== N2-Acetyllysine ==

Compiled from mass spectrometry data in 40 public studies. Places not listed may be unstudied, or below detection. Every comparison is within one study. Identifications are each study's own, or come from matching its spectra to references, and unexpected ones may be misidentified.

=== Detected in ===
  blood serum (Mus musculus) | 6 studies
  blood plasma (Homo sapiens) | 5 studies
  cecal contents (Mus musculus) | 4 studies
  feces (Homo sapiens) | 3 studies
  blood serum (Homo sapiens) | 2 studies
  K562 cells (Homo sapiens) | 2 studies
  urine (Homo sapiens) | 2 studies
  blood plasma (Mus musculus) | 2 studies
  liver (Mus musculus) | 2 studies
  kidney (Mus musculus) | 2 studies
  cerebrospinal fluid (Mus musculus) | 2 studies
  colon contents (Mus musculus) | 2 studies
  edible part (Capsicum annuum) | 1 study
  edible part (Glycine max) | 1 study
  keratinocytes (Homo sapiens) | 1 study
  liver (Homo sapiens) | 1 study
  iPSC-derived forebrain neurons (Homo sapiens) | 1 study
  iPSC-derived forebrain excitatory neurons (Homo sapiens) | 1 study
  cecal contents (Mus musculus with Clostridioides difficile) | 1 study
  lung (Mus musculus) | 1 study
  feces (Mus musculus) | 1 study
  cecum (Mus musculus with Escherichia coli) | 1 study
  cecum (Mus musculus) | 1 study
  cecal contents (Mus musculus with Eggerthella lenta) | 1 study
  large intestine contents (Mus musculus) | 1 study
  large intestine contents (Mus musculus with Eggerthella lenta) | 1 study
  small intestine contents (Mus musculus) | 1 study
  small intestine contents (Mus musculus with Eggerthella lenta) | 1 study
  colon mucosa (Mus musculus) | 1 study
  stomach contents (Mus musculus) | 1 study
  proximal small intestine contents (Mus musculus) | 1 study
  mid small intestine contents (Mus musculus) | 1 study
  distal small intestine contents (Mus musculus) | 1 study
  edible part (Ocimum basilicum) | 1 study
  rumen fluid (Ovis aries) | 1 study
  cultured cells (Porphyromonas gingivalis) | 1 study
  liver (Rattus norvegicus) | 1 study
  right ventricle (Rattus norvegicus) | 1 study
  blood plasma (Rattus norvegicus) | 1 study
  edible part (Spinacia oleracea) | 1 study
  feces (microbial community with Homo sapiens) | 1 study

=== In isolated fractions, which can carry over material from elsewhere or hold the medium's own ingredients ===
  cultured cells, culture medium (Eggerthella lenta) | 1 study
  cultured cells, culture medium (Escherichia coli) | 1 study

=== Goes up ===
  DSM 2243 culture vs uninoculated medium, both with 10 mM acetate at 50 h [culture supernatant of Eggerthella lenta in defined EDM1 medium]: 4× (n=3)
  AB8n2 culture vs uninoculated medium, both with 10 mM acetate at 50 h [culture supernatant of Eggerthella lenta in defined EDM1 medium]: 5× (n=3)
  Valencia culture vs uninoculated medium, both with 10 mM acetate at 50 h [culture supernatant of Eggerthella lenta in defined EDM1 medium]: 3.8× (n=3)
  10 mM acetate vs 0 mM acetate in DSM 2243 cultures at 50 h [culture supernatant of Eggerthella lenta in defined EDM1 medium]: 3.8× (n=3); this study has 2 more such comparisons
  week 2 vs week 1 after diagnosis [stool of people with primary Clostridioides difficile infection]: 2.1× (n=46)
  week 4 vs week 1 after diagnosis [stool of people with primary Clostridioides difficile infection]: 3× (n=36)
  AP20187 4 h vs vehicle, wild-type ATF4 [human U2OS osteosarcoma cells with AP20187-dimerizable PERK]: 2.8× (n=3)
  AP20187 8 h vs vehicle, wild-type ATF4 [human U2OS osteosarcoma cells with AP20187-dimerizable PERK]: 3.3× (n=3)

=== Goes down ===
  ozone vs air exposure, both on normal drinking water [serum of adult male C57BL/6J mice]: 1.7× (n=8)
  30 h after C. difficile challenge vs before challenge [cecal content of cefoperazone-treated adult C57BL/6 mice]: 2.2× (n=7)
  ozone vs air, both on control water [lung tissue of adult male C57BL/6J mice]: 1.7× (n=8)